## Arabidopsis thaliana Phosphopantetheine adenylyltransferase (COAD) [Q9ZPV8]

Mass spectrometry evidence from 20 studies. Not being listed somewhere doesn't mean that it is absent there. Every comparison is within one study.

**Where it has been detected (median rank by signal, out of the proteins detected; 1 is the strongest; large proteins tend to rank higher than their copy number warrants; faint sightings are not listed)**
* seedling [no. 2400 of 5800 (7 studies, 1300 to 4500)]
* root [no. 2600 of 6600 (3 studies, 2300 to 4100)]
* seed [no. 3000 of 7800 (1 study)]
* leaf [no. 2100 of 3500 (2 studies, 1700 to 2400)]
* whole plant [no. 3300 of 7700 (2 studies, 2400 to 4200)]
* cultured cells [no. 2900 of 4700 (2 studies, 1900 to 3900)]
* cell suspension culture [no. 3300 of 4800 (1 study)]

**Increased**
* pNHP2 line vs wild type, in leaves of 28-day-old Arabidopsis thaliana plants: quantified only in pNHP2 (n=3)
* Cvi-0 vs Col-0, imbibed seeds, polysomal fraction, in seeds of Arabidopsis thaliana accession Cvi-0 vs seeds of Arabidopsis thaliana accession Col-0: 3.2× (n=3)
* carbon starvation vs control with carbon, in atg5 knockout, in Arabidopsis thaliana plants: 1.7× (n=4)
* nitrogen starvation vs control with nitrogen, in atg7 knockout, in Arabidopsis thaliana plants: 1.9× (n=4)

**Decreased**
* imbibed (48 h) vs freshly harvested seeds, polysomal fraction, in seeds of Arabidopsis thaliana accession Col-0: 5.9× (n=3)